Serum metabolites of mice carrying orthotopic pancreatic tumors after radiation therapy (negative ion mode)

Mice were given orthotopic implants of PK5L1940 cells, a pancreatic ductal adenocarcinoma line derived from the KPC mouse model, and received a single 8 Gy dose of radiation to the tumor seven days later. This group was irradiated without the PD-1-targeted IL-2 variant immunocytokine or anti-CD25 antibody tested in the study. Blood was taken by cardiac puncture at sacrifice and the serum was extracted with cold methanol, acetonitrile and water for small-molecule profiling in negative ion mode.

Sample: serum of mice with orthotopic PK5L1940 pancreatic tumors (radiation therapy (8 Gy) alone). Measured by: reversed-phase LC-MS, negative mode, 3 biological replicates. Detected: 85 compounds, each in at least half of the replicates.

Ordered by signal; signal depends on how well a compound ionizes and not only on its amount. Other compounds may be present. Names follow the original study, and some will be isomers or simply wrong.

Lactic acid; Ascorbic acid; Citric acid; Phosphate; Stearic acid; Taurine; Glucose; Uric acid; Glutamine.
Succinic acid; Palmitic acid; Pyruvic acid; Tryptophan; Linoleic acid; Glutamic acid; Valine; FA 18:1; Malic acid.
Allantoin; Aspartic acid; 5-Oxoproline; Glycerol 3-phosphate; gamma-Glutamylglutamine; S-Glutathionylcysteine; Threonine; FA 20:4; Docosahexaenoic acid.
Cystine; Glucose 6-phosphate or Glucose 1-phosphate or Fructose 6-phosphate; Ribose 1-phosphate; Ribose; Asparagine; Histidine; Dodecanedioic acid; Dehydroascorbic acid; 5,6-Dihydrothymine.
3-Sulfocatechol; FA 16:1; 2-Oxoglutaric acid; 2-Hydroxyglutaric acid or Citramalic acid; Indolepyruvic acid; Myristic acid; Creatine; Pyrophosphate; Inosine.
FA 18:3; gamma-Glutamylputrescine; Pelargonic acid; N-Glycolylneuraminic acid; trans-4-Hydroxyproline; Quinolinic acid; Mannitol; Phosphoethanolamine; Fumaric acid.
Cytidine; N-Acetylneuraminic acid; Heptanoic acid; 5-Hydroxyindoleacetic acid; Lauric acid; Caproic acid; gamma-Glutamyltaurine; Sphinganine 1-phosphate; Caprylic acid.
Butyric acid; Thymidine; Glutathione disulfide; 2-Oxoglutaramic acid; Sedoheptulose 1-phosphate; Glyceraldehyde 3-phosphate or Dihydroxyacetone phosphate; Capric acid; EPA; Fructose 1,6-bisphosphate.
Dihomo-gamma-linolenic acid; Docosapentaenoic acid; FA 14:1; 2-Phosphoglyceric acid or 3-Phosphoglyceric acid; Oxaloacetic acid; Adenine; Glucosamine 1-phosphate; Phosphoenolpyruvic acid; 2',3'-Cyclic CMP.
AMP; Epinephrine; Indoxyl; CMP-N-acetylneuraminic acid.

Lactic acid leads the list, followed by ascorbic acid, citric acid and phosphate. The high ascorbate fits mice, which make their own vitamin C, unlike humans. Signal intensity depends on how well each compound ionizes, so the ranking is only a rough guide to relative amounts.